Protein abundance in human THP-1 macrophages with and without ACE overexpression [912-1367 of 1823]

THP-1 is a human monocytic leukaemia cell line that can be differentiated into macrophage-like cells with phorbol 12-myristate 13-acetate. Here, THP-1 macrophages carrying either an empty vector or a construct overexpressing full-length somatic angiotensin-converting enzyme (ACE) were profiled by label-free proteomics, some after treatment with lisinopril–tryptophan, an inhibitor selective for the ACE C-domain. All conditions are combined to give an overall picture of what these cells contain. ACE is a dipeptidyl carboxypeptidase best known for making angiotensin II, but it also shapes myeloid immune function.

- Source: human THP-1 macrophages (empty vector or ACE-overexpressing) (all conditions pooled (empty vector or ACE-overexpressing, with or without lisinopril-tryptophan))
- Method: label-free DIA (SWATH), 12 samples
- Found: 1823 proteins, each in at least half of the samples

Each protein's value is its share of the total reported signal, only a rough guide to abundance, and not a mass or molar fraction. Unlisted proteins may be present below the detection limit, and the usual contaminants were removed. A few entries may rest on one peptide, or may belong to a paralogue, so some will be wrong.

rank,gene,protein,amount (ppm),found_in
912,ARF4,ADP-ribosylation factor 4,130,12/12
913,PRRC2C,Protein PRRC2C,130,12/12
914,NR3C1,Glucocorticoid receptor,130,10/12
915,STRAP,Serine-threonine kinase receptor-associated protein,130,12/12
916,RPL18A,Large ribosomal subunit protein eL20,130,12/12
917,SEC22B,Vesicle-trafficking protein SEC22b,130,12/12
918,CYB5A,Cytochrome b5,130,11/12
919,CEP170,Centrosomal protein of 170 kDa,130,12/12
920,TPD52,Tumor protein D52,130,12/12
921,TXNDC5,Thioredoxin domain-containing protein 5,130,11/12
922,VBP1,Prefoldin subunit 3,130,11/12
923,CCT6B,T-complex protein 1 subunit zeta-2,130,10/12
924,CIAPIN1,Anamorsin,130,11/12
925,PHPT1,14 kDa phosphohistidine phosphatase,130,12/12
926,DHX15,ATP-dependent RNA helicase DHX15,130,12/12
927,EPS15L1,Epidermal growth factor receptor substrate 15-like 1,130,11/12
928,NSFL1C,NSFL1 cofactor p47,130,12/12
929,PDHA1,"Pyruvate dehydrogenase E1 component subunit alpha, somatic form, mitochondrial",130,11/12
930,PSMD13,26S proteasome non-ATPase regulatory subunit 13,130,12/12
931,RPN2,Dolichyl-diphosphooligosaccharide--protein glycosyltransferase subunit 2,120,11/12
932,NDUFS4,"NADH dehydrogenase [ubiquinone] iron-sulfur protein 4, mitochondrial",120,11/12
933,GEMIN4,Gem-associated protein 4,120,7/12
934,SEC61A1,Protein transport protein Sec61 subunit alpha isoform 1,120,11/12
935,DDOST,Dolichyl-diphosphooligosaccharide--protein glycosyltransferase 48 kDa subunit,120,12/12
936,RSU1,Ras suppressor protein 1,120,12/12
937,SNAP29,Synaptosomal-associated protein 29,120,12/12
938,CS,"Citrate synthase, mitochondrial",120,11/12
939,RBM17,Splicing factor 45,120,12/12
940,PDXK,Pyridoxal kinase,120,6/12
941,ARHGEF1,Rho guanine nucleotide exchange factor 1,120,12/12
942,GGT3P/GGT1/GGT2P,Putative glutathione hydrolase 3 proenzyme,120,11/12
943,CHI3L1,Chitinase-3-like protein 1,120,12/12
944,IDH3A,"Isocitrate dehydrogenase [NAD] subunit alpha, mitochondrial",120,12/12
945,RCSD1,CapZ-interacting protein,120,12/12
946,HMGN1,Non-histone chromosomal protein HMG-14,120,12/12
947,DAZAP1,DAZ-associated protein 1,120,10/12
948,PURB,Transcriptional regulator protein Pur-beta,120,11/12
949,MRPL41,Large ribosomal subunit protein mL41,120,12/12
950,SIRPA,Tyrosine-protein phosphatase non-receptor type substrate 1,120,11/12
951,COLGALT1,Procollagen galactosyltransferase 1,120,12/12
952,CPNE1,Copine-1,120,11/12
953,RTTN,Rotatin,120,7/12
954,SF3B4,Splicing factor 3B subunit 4,120,9/12
955,ATP1A1,Sodium/potassium-transporting ATPase subunit alpha-1,120,12/12
956,FXR1/FXR2/FMR1,RNA-binding protein FXR1,120,11/12
957,ARHGEF2,Rho guanine nucleotide exchange factor 2,120,11/12
958,AHSA1,Activator of 90 kDa heat shock protein ATPase homolog 1,120,11/12
959,CARHSP1,Calcium-regulated heat-stable protein 1,120,12/12
960,G3BP2,Ras GTPase-activating protein-binding protein 2,120,12/12
961,CIRBP,Cold-inducible RNA-binding protein,120,11/12
962,SLC7A5,Large neutral amino acids transporter small subunit 1,120,10/12
963,EIF2B4,Translation initiation factor eIF2B subunit delta,120,10/12
964,PRDX4,Peroxiredoxin-4,120,12/12
965,FKBP3,Peptidyl-prolyl cis-trans isomerase FKBP3,120,12/12
966,COPZ1,Coatomer subunit zeta-1,120,10/12
967,HNRNPH1,Heterogeneous nuclear ribonucleoprotein H,120,11/12
968,SLC3A2,Amino acid transporter heavy chain SLC3A2,120,11/12
969,RNASEH2C,Ribonuclease H2 subunit C,120,12/12
970,TIMM9,Mitochondrial import inner membrane translocase subunit Tim9,120,12/12
971,SH3GLB1,Endophilin-B1,120,11/12
972,GLRX5,"Glutaredoxin-related protein 5, mitochondrial",120,10/12
973,HDGFL2,Hepatoma-derived growth factor-related protein 2,120,12/12
974,PSMC4,26S proteasome regulatory subunit 6B,120,11/12
975,AP1B1,AP-1 complex subunit beta-1,120,12/12
976,PTBP1,Polypyrimidine tract-binding protein 1,120,11/12
977,PHB1,Prohibitin 1,120,12/12
978,EPB41L3,Band 4.1-like protein 3,120,12/12
979,ENY2,Transcription and mRNA export factor ENY2,120,9/12
980,RCN2,Reticulocalbin-2,110,12/12
981,RRS1,Ribosome biogenesis regulatory protein homolog,110,12/12
982,EIF4E,Eukaryotic translation initiation factor 4E,110,12/12
983,SF3A3,Splicing factor 3A subunit 3,110,12/12
984,MIX23,Protein MIX23,110,11/12
985,NAPRT,Nicotinate phosphoribosyltransferase,110,12/12
986,SNRPF,Small nuclear ribonucleoprotein F,110,11/12
987,KRAS,GTPase KRas,110,9/12
988,PSMC1,26S proteasome regulatory subunit 4,110,11/12
989,TUBA4A,Tubulin alpha-4A chain,110,10/12
990,P3H1,Prolyl 3-hydroxylase 1,110,11/12
991,SH3KBP1,SH3 domain-containing kinase-binding protein 1,110,12/12
992,EPRS1,Bifunctional glutamate/proline--tRNA ligase,110,11/12
993,GBA1,Lysosomal acid glucosylceramidase,110,12/12
994,EIF1AY,"Eukaryotic translation initiation factor 1A, Y-chromosomal",110,9/12
995,APEH,Acylamino-acid-releasing enzyme,110,11/12
996,PES1,Pescadillo homolog,110,10/12
997,MYLK2,"Myosin light chain kinase 2, skeletal/cardiac muscle",110,10/12
998,GRIPAP1,GRIP1-associated protein 1,110,11/12
999,TMED9,Transmembrane emp24 domain-containing protein 9,110,6/12
1000,ATIC,Bifunctional purine biosynthesis protein ATIC,110,11/12
1001,SEC63,Translocation protein SEC63 homolog,110,10/12
1002,PTRHD1,Putative peptidyl-tRNA hydrolase PTRHD1,110,12/12
1003,ATP5MF,"ATP synthase F(0) complex subunit f, mitochondrial",110,9/12
1004,DYNC1I2,Cytoplasmic dynein 1 intermediate chain 2,110,11/12
1005,PEPD,Xaa-Pro dipeptidase,110,11/12
1006,RBBP7,Histone-binding protein RBBP7,110,12/12
1007,PPP1R18,Phostensin,110,11/12
1008,MCRIP1,Mapk-regulated corepressor-interacting protein 1,110,12/12
1009,IPO5,Importin-5,110,9/12
1010,DSTN,Destrin,110,11/12
1011,SUCLG2,"Succinate--CoA ligase [GDP-forming] subunit beta, mitochondrial",110,11/12
1012,EDC4,Enhancer of mRNA-decapping protein 4,110,9/12
1013,PSMB2,Proteasome subunit beta type-2,110,11/12
1014,IPO7,Importin-7,110,12/12
1015,ZNF737,Zinc finger protein 737,110,7/12
1016,TCERG1,Transcription elongation regulator 1,110,11/12
1017,CPSF6,Cleavage and polyadenylation specificity factor subunit 6,110,10/12
1018,BAG6,Large proline-rich protein BAG6,110,10/12
1019,RHOG,Rho-related GTP-binding protein RhoG,110,12/12
1020,TARDBP,TAR DNA-binding protein 43,110,12/12
1021,TXNRD1,"Thioredoxin reductase 1, cytoplasmic",110,9/12
1022,ARG1,Arginase-1,110,9/12
1023,DNAJB1,DnaJ homolog subfamily B member 1,110,12/12
1024,PSMD8,26S proteasome non-ATPase regulatory subunit 8,110,7/12
1025,ITGAL,Integrin alpha-L,110,9/12
1026,TOMM22,Mitochondrial import receptor subunit TOM22 homolog,110,11/12
1027,NAA10,N-alpha-acetyltransferase 10,110,11/12
1028,SPTAN1,"Spectrin alpha chain, non-erythrocytic 1",110,11/12
1029,CCDC25,Coiled-coil domain-containing protein 25,110,12/12
1030,M6PR,Cation-dependent mannose-6-phosphate receptor,110,11/12
1031,GTSF1,Gametocyte-specific factor 1,110,11/12
1032,DDT,D-dopachrome decarboxylase,110,12/12
1033,CC2D1B,Coiled-coil and C2 domain-containing protein 1B,110,11/12
1034,EHD4,EH domain-containing protein 4,110,11/12
1035,PSMD9,26S proteasome non-ATPase regulatory subunit 9,110,12/12
1036,WDR77,Methylosome protein WDR77,110,12/12
1037,SNRPC,U1 small nuclear ribonucleoprotein C,110,12/12
1038,MVP,Major vault protein,110,10/12
1039,RDX,Radixin,110,12/12
1040,HPCAL1,Hippocalcin-like protein 1,110,10/12
1041,RBM10,RNA-binding protein 10,110,12/12
1042,SASH3,SAM and SH3 domain-containing protein 3,110,12/12
1043,PSAT1,Phosphoserine aminotransferase,110,10/12
1044,COA7,Cytochrome c oxidase assembly factor 7,110,10/12
1045,CPPED1,Serine/threonine-protein phosphatase CPPED1,100,12/12
1046,TTN,Titin,100,11/12
1047,RANBP3,Ran-binding protein 3,100,12/12
1048,TYMP,Thymidine phosphorylase,100,10/12
1049,PSMC5,26S proteasome regulatory subunit 8,100,9/12
1050,SYF2,Pre-mRNA-splicing factor SYF2,100,9/12
1051,H1-10,Histone H1.10,100,11/12
1052,RAB5C,Ras-related protein Rab-5C,100,11/12
1053,APOOL,MICOS complex subunit MIC27,100,12/12
1054,ACY1,Aminoacylase-1,100,9/12
1055,NUP62,Nuclear pore glycoprotein p62,100,11/12
1056,CASP1,Caspase-1,100,11/12
1057,FAM50A,Protein FAM50A,100,9/12
1058,RCC1,Regulator of chromosome condensation,100,12/12
1059,SUPT5H,Transcription elongation factor SPT5,100,10/12
1060,FIP1L1,Pre-mRNA 3'-end-processing factor FIP1,100,12/12
1061,OGFR,Opioid growth factor receptor,100,12/12
1062,CKAP4,Cytoskeleton-associated protein 4,100,11/12
1063,FBL,rRNA 2'-O-methyltransferase fibrillarin,100,12/12
1064,IGF2R,Cation-independent mannose-6-phosphate receptor,100,10/12
1065,PCBP2,Poly(rC)-binding protein 2,100,11/12
1066,NDUFS8,"NADH dehydrogenase [ubiquinone] iron-sulfur protein 8, mitochondrial",100,11/12
1067,NEDD8,Ubiquitin-like protein NEDD8,100,11/12
1068,EVI2B,Protein EVI2B,100,9/12
1069,RAB11FIP1,Rab11 family-interacting protein 1,100,12/12
1070,RABIF,Guanine nucleotide exchange factor MSS4,100,10/12
1071,PCBD1,Pterin-4-alpha-carbinolamine dehydratase,100,11/12
1072,CIAO2A,Cytosolic iron-sulfur assembly component 2A,100,10/12
1073,SLIRP,"SRA stem-loop-interacting RNA-binding protein, mitochondrial",100,12/12
1074,UBE2G2,Ubiquitin-conjugating enzyme E2 G2,100,10/12
1075,SUCLA2,"Succinate--CoA ligase [ADP-forming] subunit beta, mitochondrial",100,8/12
1076,SNX2,Sorting nexin-2,100,10/12
1077,SEL1L,Protein sel-1 homolog 1,100,12/12
1078,PMPCB,Mitochondrial-processing peptidase subunit beta,99,12/12
1079,DAB2,Disabled homolog 2,99,12/12
1080,HBS1L,HBS1-like protein,99,8/12
1081,TAF15,TATA-binding protein-associated factor 2N,99,12/12
1082,NUP98,Nuclear pore complex protein Nup98-Nup96,99,12/12
1083,NFYC,Nuclear transcription factor Y subunit gamma,99,11/12
1084,PICALM,Phosphatidylinositol-binding clathrin assembly protein,99,11/12
1085,NDUFV2,"NADH dehydrogenase [ubiquinone] flavoprotein 2, mitochondrial",99,8/12
1086,JPT2,Jupiter microtubule associated homolog 2,99,11/12
1087,GPSM3,G-protein-signaling modulator 3,99,10/12
1088,ISCU,Iron-sulfur cluster assembly enzyme ISCU,99,10/12
1089,ADAM10,Disintegrin and metalloproteinase domain-containing protein 10,98,11/12
1090,IRF2BP2,Interferon regulatory factor 2-binding protein 2,98,11/12
1091,GOLGA5,Golgin subfamily A member 5,98,11/12
1092,PAXX,Protein PAXX,97,11/12
1093,NDUFA7,NADH dehydrogenase [ubiquinone] 1 alpha subcomplex subunit 7,97,11/12
1094,SEC61B,Protein transport protein Sec61 subunit beta,97,11/12
1095,SNX6,Sorting nexin-6,97,12/12
1096,ACO2,"Aconitate hydratase, mitochondrial",97,11/12
1097,TACC1,Transforming acidic coiled-coil-containing protein 1,96,11/12
1098,DECR1,"2,4-dienoyl-CoA reductase [(3E)-enoyl-CoA-producing], mitochondrial",96,9/12
1099,CCAR1,Cell division cycle and apoptosis regulator protein 1,96,11/12
1100,PRKDC,DNA-dependent protein kinase catalytic subunit,96,12/12
1101,SGTB,Small glutamine-rich tetratricopeptide repeat-containing protein beta,96,12/12
1102,RPS29,Small ribosomal subunit protein uS14,96,9/12
1103,EIF2S2,Eukaryotic translation initiation factor 2 subunit 2,95,12/12
1104,DAD1,Dolichyl-diphosphooligosaccharide--protein glycosyltransferase subunit DAD1,95,12/12
1105,ERH,Enhancer of rudimentary homolog,95,12/12
1106,TMX3,Protein disulfide-isomerase TMX3,95,11/12
1107,SUCLG1,"Succinate--CoA ligase [ADP/GDP-forming] subunit alpha, mitochondrial",95,10/12
1108,DIABLO,Diablo IAP-binding mitochondrial protein,94,12/12
1109,CORO1C,Coronin-1C,94,11/12
1110,UBE2I,SUMO-conjugating enzyme UBC9,94,11/12
1111,SART1,U4/U6.U5 tri-snRNP-associated protein 1,94,12/12
1112,GDI1,Rab GDP dissociation inhibitor alpha,93,10/12
1113,POLR2D,DNA-directed RNA polymerase II subunit RPB4,93,11/12
1114,EPN1,Epsin-1,93,11/12
1115,AKR7A2,Aflatoxin B1 aldehyde reductase member 2,93,10/12
1116,PPIE,Peptidyl-prolyl cis-trans isomerase E,93,12/12
1117,ESYT1,Extended synaptotagmin-1,93,11/12
1118,TARS1,"Threonine--tRNA ligase 1, cytoplasmic",93,9/12
1119,TJAP1,Tight junction-associated protein 1,93,10/12
1120,WNK1,Serine/threonine-protein kinase WNK1,92,12/12
1121,TRIR,Telomerase RNA component interacting RNase,92,12/12
1122,BRD4,Bromodomain-containing protein 4,92,12/12
1123,ALDH9A1,4-trimethylaminobutyraldehyde dehydrogenase,92,10/12
1124,PDLIM5,PDZ and LIM domain protein 5,91,12/12
1125,ATP6V0D1,V-type proton ATPase subunit d 1,91,12/12
1126,TES,Testin,91,9/12
1127,EIF2S3,Eukaryotic translation initiation factor 2 subunit 3,91,9/12
1128,TSPO,Translocator protein,91,8/12
1129,LARP1,La-related protein 1,91,12/12
1130,CD81,CD81 antigen,90,10/12
1131,KARS1,Lysine--tRNA ligase,90,12/12
1132,CFDP1,Craniofacial development protein 1,90,12/12
1133,PGP,Glycerol-3-phosphate phosphatase,90,8/12
1134,VCL,Vinculin,90,12/12
1135,ANXA7,Annexin A7,90,9/12
1136,PPP1R12A,Protein phosphatase 1 regulatory subunit 12A,90,12/12
1137,NAPG,Gamma-soluble NSF attachment protein,90,10/12
1138,MECP2,Methyl-CpG-binding protein 2,89,10/12
1139,NQO1,NAD(P)H dehydrogenase [quinone] 1,89,9/12
1140,GOT2,"Aspartate aminotransferase, mitochondrial",89,12/12
1141,CD14,Monocyte differentiation antigen CD14,89,10/12
1142,SEC31A,Protein transport protein Sec31A,89,10/12
1143,RTCB,RNA-splicing ligase RtcB homolog,89,10/12
1144,CHP1,Calcineurin B homologous protein 1,88,10/12
1145,DDX42,ATP-dependent RNA helicase DDX42,88,11/12
1146,AIFM1,"Apoptosis-inducing factor 1, mitochondrial",88,11/12
1147,FKBP15,FK506-binding protein 15,88,9/12
1148,TMEM43,Transmembrane protein 43,88,9/12
1149,FKBP4,Peptidyl-prolyl cis-trans isomerase FKBP4,87,12/12
1150,SAE1,SUMO-activating enzyme subunit 1,87,11/12
1151,SNAP23,Synaptosomal-associated protein 23,86,8/12
1152,IL18,Interleukin-18,86,12/12
1153,KGD4,Alpha-ketoglutarate dehydrogenase component 4,86,9/12
1154,MCM3,DNA replication licensing factor MCM3,86,12/12
1155,VPS29,Vacuolar protein sorting-associated protein 29,86,11/12
1156,HSD17B10,3-hydroxyacyl-CoA dehydrogenase type-2,86,10/12
1157,SNRNP27,U4/U6.U5 small nuclear ribonucleoprotein 27 kDa protein,85,11/12
1158,DDX1,ATP-dependent RNA helicase DDX1,85,10/12
1159,PRAM1,PML-RARA-regulated adapter molecule 1,85,11/12
1160,ABR,Active breakpoint cluster region-related protein,85,12/12
1161,LTA4H,Leukotriene A-4 hydrolase,84,9/12
1162,RPA3,Replication protein A 14 kDa subunit,84,10/12
1163,CES1,Liver carboxylesterase 1,83,11/12
1164,ADAM17,Disintegrin and metalloproteinase domain-containing protein 17,83,12/12
1165,COPB2,Coatomer subunit beta',83,10/12
1166,SZRD1,SUZ RNA-binding domain-containing,83,11/12
1167,NMI,N-myc-interactor,83,12/12
1168,P4HA1,Prolyl 4-hydroxylase subunit alpha-1,83,11/12
1169,TRIM25,E3 ubiquitin/ISG15 ligase TRIM25,83,10/12
1170,RTN3,Reticulon-3,83,9/12
1171,ME1,NADP-dependent malic enzyme,82,9/12
1172,ACLY,ATP-citrate synthase,82,9/12
1173,RAP2B,Ras-related protein Rap-2b,82,11/12
1174,AARS1,"Alanine--tRNA ligase, cytoplasmic",82,10/12
1175,PCBD2,Pterin-4-alpha-carbinolamine dehydratase 2,82,10/12
1176,APLP2,Amyloid beta precursor like protein 2,82,8/12
1177,PCYT1A,Choline-phosphate cytidylyltransferase A,82,10/12
1178,PTER,N-acetyltaurine hydrolase,81,7/12
1179,SNRPGP15/SNRPG,Putative small nuclear ribonucleoprotein G-like protein 15,81,9/12
1180,SMAP,Small acidic protein,81,12/12
1181,ZFYVE26,Zinc finger FYVE domain-containing protein 26,81,8/12
1182,LPP,Lipoma-preferred partner,81,9/12
1183,NOP16,Nucleolar protein 16,81,9/12
1184,SSRP1,FACT complex subunit SSRP1,81,12/12
1185,CD99L2,CD99 antigen-like protein 2,81,12/12
1186,SNX12,Sorting nexin-12,81,12/12
1187,RP2,Protein XRP2,80,8/12
1188,UFC1,Ubiquitin-fold modifier-conjugating enzyme 1,80,10/12
1189,CYBA,Cytochrome b-245 light chain,80,8/12
1190,PNN,Pinin,80,11/12
1191,MYL9,Myosin regulatory light polypeptide 9,80,12/12
1192,PNPO,Pyridoxine-5'-phosphate oxidase,80,12/12
1193,ATP2A2,Sarcoplasmic/endoplasmic reticulum calcium ATPase 2,80,12/12
1194,ITGAM,Integrin alpha-M,80,9/12
1195,MRE11,Double-strand break repair protein MRE11,79,9/12
1196,RNPEP,Aminopeptidase B,79,10/12
1197,GLRX3,Glutaredoxin-3,79,11/12
1198,BCAS2,Pre-mRNA-splicing factor SPF27,79,9/12
1199,DDAH2,Putative hydrolase DDAH2,78,12/12
1200,NOP2,28S rRNA (cytosine(4447)-C(5))-methyltransferase,78,11/12
1201,GLS,"Glutaminase kidney isoform, mitochondrial",78,9/12
1202,PSMC2,26S proteasome regulatory subunit 7,78,12/12
1203,RANGAP1,Ran GTPase-activating protein 1,78,10/12
1204,DDI2,Protein DDI1 homolog 2,77,11/12
1205,FASN,Fatty acid synthase,77,11/12
1206,COPA,Coatomer subunit alpha,77,11/12
1207,CHURC1,Protein Churchill,77,11/12
1208,DNAJC3,DnaJ homolog subfamily C member 3,77,9/12
1209,MAT2A,S-adenosylmethionine synthase isoform type-2,77,7/12
1210,IGBP1,Immunoglobulin-binding protein 1,77,10/12
1211,DNAJA2,DnaJ homolog subfamily A member 2,77,9/12
1212,OLA1,Obg-like ATPase 1,76,12/12
1213,GUK1,Guanylate kinase,76,10/12
1214,WAS,Actin nucleation-promoting factor WAS,76,11/12
1215,ATP6V1F,V-type proton ATPase subunit F,76,11/12
1216,ACAT2,"Acetyl-CoA acetyltransferase, cytosolic",76,11/12
1217,GMPS,GMP synthase [glutamine-hydrolyzing],76,11/12
1218,RBM25,RNA-binding protein 25,76,10/12
1219,PAPOLA,Poly(A) polymerase alpha,76,11/12
1220,NDUFA5,NADH dehydrogenase [ubiquinone] 1 alpha subcomplex subunit 5,76,9/12
1221,LYPLA2,Acyl-protein thioesterase 2,76,9/12
1222,CKB,Creatine kinase B-type,76,12/12
1223,IGF2BP2,Insulin-like growth factor 2 mRNA-binding protein 2,76,11/12
1224,IDI1,Isopentenyl-diphosphate Delta-isomerase 1,76,10/12
1225,LSM2,U6 snRNA-associated Sm-like protein LSm2,76,9/12
1226,MTHFD2,"Bifunctional methylenetetrahydrofolate dehydrogenase/cyclohydrolase, mitochondrial",76,6/12
1227,HLA-C,"HLA class I histocompatibility antigen, C alpha chain",75,10/12
1228,GATC,"Glutamyl-tRNA(Gln) amidotransferase subunit C, mitochondrial",75,12/12
1229,MMP14,Matrix metalloproteinase-14,75,12/12
1230,ZPR1,Zinc finger protein ZPR1,74,11/12
1231,SYVN1,E3 ubiquitin-protein ligase synoviolin,74,7/12
1232,AAMDC,Mth938 domain-containing protein,74,11/12
1233,NUP54,Nucleoporin p54,73,8/12
1234,CCDC6,Coiled-coil domain-containing protein 6,73,10/12
1235,HK1,Hexokinase-1,73,11/12
1236,MTHFD1,"C-1-tetrahydrofolate synthase, cytoplasmic",73,11/12
1237,HGS,Hepatocyte growth factor-regulated tyrosine kinase substrate,73,10/12
1238,STK4,Serine/threonine-protein kinase 4,72,12/12
1239,SCG3,Secretogranin-3,72,7/12
1240,SDCBP,Syntenin-1,72,9/12
1241,UGP2,UTP--glucose-1-phosphate uridylyltransferase,72,10/12
1242,C11orf54,Ester hydrolase C11orf54,72,8/12
1243,CHMP1A,Charged multivesicular body protein 1a,72,8/12
1244,PPP1CA,Serine/threonine-protein phosphatase PP1-alpha catalytic subunit,72,12/12
1245,SH3BP1,SH3 domain-binding protein 1,72,10/12
1246,TMEM123,Porimin,72,11/12
1247,RPRD1B,Regulation of nuclear pre-mRNA domain-containing protein 1B,71,11/12
1248,TERF2IP,Telomeric repeat-binding factor 2-interacting protein 1,71,8/12
1249,PAFAH1B3,Platelet-activating factor acetylhydrolase IB subunit alpha1,71,9/12
1250,CHRAC1,Chromatin accessibility complex protein 1,71,9/12
1251,HYPK,Huntingtin-interacting protein K,71,12/12
1252,GSPT2,Eukaryotic peptide chain release factor GTP-binding subunit ERF3B,71,11/12
1253,NDUFB10,NADH dehydrogenase [ubiquinone] 1 beta subcomplex subunit 10,71,11/12
1254,SURF4,Surfeit locus protein 4,71,11/12
1255,GNPDA1,Glucosamine-6-phosphate deaminase 1,71,10/12
1256,ARPIN,Arpin,71,10/12
1257,SULT1A1,Sulfotransferase 1A1,71,11/12
1258,CSDE1,Cold shock domain-containing protein E1,70,10/12
1259,ELAVL1,ELAV-like protein 1,70,9/12
1260,PDLIM2,PDZ and LIM domain protein 2,70,8/12
1261,CUSTOS,Protein CUSTOS,70,12/12
1262,IVD,"Isovaleryl-CoA dehydrogenase, mitochondrial",70,10/12
1263,CELF2,CUGBP Elav-like family member 2,70,9/12
1264,GTF2I,General transcription factor II-I,69,11/12
1265,PRRC2A,Protein PRRC2A,69,11/12
1266,RBM34,RNA-binding protein 34,69,11/12
1267,H2AC21,Histone H2A type 2-B,69,8/12
1268,ZNRF2,E3 ubiquitin-protein ligase ZNRF2,69,9/12
1269,FAH,Fumarylacetoacetase,69,7/12
1270,SKIC8,Superkiller complex protein 8,69,7/12
1271,DNM2,Dynamin-2,69,11/12
1272,IFI16,Gamma-interferon-inducible protein 16,69,9/12
1273,CAND1,Cullin-associated NEDD8-dissociated protein 1,68,11/12
1274,VPS4B,Vacuolar protein sorting-associated protein 4B,68,11/12
1275,PPP1R8,Nuclear inhibitor of protein phosphatase 1,68,11/12
1276,AP3D1,AP-3 complex subunit delta-1,68,8/12
1277,REXO2,"Oligoribonuclease, mitochondrial",68,9/12
1278,CD58,Lymphocyte function-associated antigen 3,68,10/12
1279,CSNK2B,Casein kinase II subunit beta,68,6/12
1280,MRPL46,Large ribosomal subunit protein mL46,68,11/12
1281,SPTBN1,"Spectrin beta chain, non-erythrocytic 1",68,7/12
1282,SNU13,NHP2-like protein 1,68,9/12
1283,VPS26A,Vacuolar protein sorting-associated protein 26A,67,10/12
1284,GTF2E1,General transcription factor IIE subunit 1,67,10/12
1285,ARPC5L,Actin-related protein 2/3 complex subunit 5-like protein,67,9/12
1286,BLVRA,Biliverdin reductase A,67,9/12
1287,CAMK1,Calcium/calmodulin-dependent protein kinase type 1,67,11/12
1288,NSF,Vesicle-fusing ATPase,67,11/12
1289,STT3A,Dolichyl-diphosphooligosaccharide--protein glycosyltransferase subunit STT3A,66,10/12
1290,SLC16A3,Monocarboxylate transporter 4,66,11/12
1291,IKBKG,NF-kappa-B essential modulator,66,10/12
1292,PURA,Transcriptional activator protein Pur-alpha,66,8/12
1293,PPHLN1,Periphilin-1,66,11/12
1294,ATP6AP1,V-type proton ATPase subunit S1,66,9/12
1295,NFYB,Nuclear transcription factor Y subunit beta,65,9/12
1296,PABPC1,Polyadenylate-binding protein 1,65,12/12
1297,PRPF19,Pre-mRNA-processing factor 19,65,8/12
1298,SELENOH,Selenoprotein H,65,10/12
1299,RRAGC/RRAGD,Ras-related GTP-binding protein C,65,10/12
1300,EIF5A2,Eukaryotic translation initiation factor 5A-2,65,10/12
1301,CLPP,"ATP-dependent Clp protease proteolytic subunit, mitochondrial",65,7/12
1302,CYBB,NADPH oxidase 2,64,10/12
1303,PPCS,Phosphopantothenate--cysteine ligase,64,8/12
1304,CST6,Cystatin-M,64,8/12
1305,EIF5B,Eukaryotic translation initiation factor 5B,64,10/12
1306,MIA3,Transport and Golgi organization protein 1 homolog,64,11/12
1307,BMP2K,BMP-2-inducible protein kinase,63,10/12
1308,IK,Protein Red,63,10/12
1309,LGALS7,Galectin-7,63,7/12
1310,NDUFS1,"NADH-ubiquinone oxidoreductase 75 kDa subunit, mitochondrial",63,10/12
1311,BCAT1,"Branched-chain-amino-acid aminotransferase, cytosolic",63,10/12
1312,PKP1,Plakophilin-1,63,7/12
1313,PARVG,Gamma-parvin,63,8/12
1314,PDHX,"Pyruvate dehydrogenase protein X component, mitochondrial",63,10/12
1315,SF3A2,Splicing factor 3A subunit 2,63,7/12
1316,DDX21,Nucleolar RNA helicase 2,63,11/12
1317,HLA-B,"HLA class I histocompatibility antigen, B alpha chain",63,9/12
1318,PAG1,Phosphoprotein associated with glycosphingolipid-enriched microdomains 1,63,10/12
1319,ACAA2,"3-ketoacyl-CoA thiolase, mitochondrial",63,8/12
1320,CNN2,Calponin-2,63,12/12
1321,NCBP2,Nuclear cap-binding protein subunit 2,63,11/12
1322,HNRNPR,Heterogeneous nuclear ribonucleoprotein R,62,11/12
1323,MSRA,Mitochondrial peptide methionine sulfoxide reductase,62,10/12
1324,TRMT10C,tRNA methyltransferase 10 homolog C,62,6/12
1325,SLC1A5,Neutral amino acid transporter B(0),62,9/12
1326,CST3,Cystatin-C,62,10/12
1327,GTF2F1,General transcription factor IIF subunit 1,62,11/12
1328,PML,Protein PML,62,7/12
1329,ATP5PB,"ATP synthase peripheral stalk subunit b, mitochondrial",62,10/12
1330,UBQLN4,Ubiquilin-4,62,8/12
1331,BAX,Apoptosis regulator BAX,62,9/12
1332,TBCB,Tubulin-folding cofactor B,61,11/12
1333,NAPA,Alpha-soluble NSF attachment protein,61,10/12
1334,HEXIM1,Protein HEXIM1,61,11/12
1335,COPG1,Coatomer subunit gamma-1,61,10/12
1336,MYO9B,Unconventional myosin-IXb,61,6/12
1337,NDUFB11,"NADH dehydrogenase [ubiquinone] 1 beta subcomplex subunit 11, mitochondrial",61,10/12
1338,RAD21,Double-strand-break repair protein rad21 homolog,61,8/12
1339,ATG3,Ubiquitin-like-conjugating enzyme ATG3,61,9/12
1340,DYNC1LI2,Cytoplasmic dynein 1 light intermediate chain 2,60,9/12
1341,RRBP1,Ribosome-binding protein 1,60,10/12
1342,SYPL1,Synaptophysin-like protein 1,60,9/12
1343,EIF4A3,Eukaryotic initiation factor 4A-III,60,9/12
1344,KYNU,Kynureninase,60,9/12
1345,AP3B1,AP-3 complex subunit beta-1,60,9/12
1346,PSPH,Phosphoserine phosphatase,60,9/12
1347,EIF4A2,Eukaryotic initiation factor 4A-II,60,10/12
1348,PTPN6,Tyrosine-protein phosphatase non-receptor type 6,60,11/12
1349,MFAP1,Microfibrillar-associated protein 1,59,11/12
1350,CLCC1,Chloride channel CLIC-like protein 1,59,9/12
1351,HS1BP3,HCLS1-binding protein 3,59,11/12
1352,SRPRB,Signal recognition particle receptor subunit beta,59,10/12
1353,MARCKSL1,MARCKS-related protein,59,12/12
1354,BAIAP2,BAR/IMD domain-containing adapter protein 2,59,8/12
1355,SFXN3,Sideroflexin-3,59,8/12
1356,GTF2F2,General transcription factor IIF subunit 2,59,8/12
1357,PTPN7,Tyrosine-protein phosphatase non-receptor type 7,59,8/12
1358,PDLIM4,PDZ and LIM domain protein 4,59,7/12
1359,ME2,"NAD-dependent malic enzyme, mitochondrial",59,10/12
1360,DOK2,Docking protein 2,59,11/12
1361,NDRG1,Protein NDRG1,59,9/12
1362,MT-ATP8,ATP synthase F(0) complex subunit 8,59,6/12
1363,GALM,Galactose mutarotase,59,9/12
1364,WASHC2A/WASHC2C,WASH complex subunit 2A,59,10/12
1365,RAVER1,"Ribonucleoprotein, PTB binding 1",58,7/12
1366,NUDT3,Diphosphoinositol polyphosphate phosphohydrolase 1,58,8/12
1367,HARS1,"Histidine--tRNA ligase, cytoplasmic",58,9/12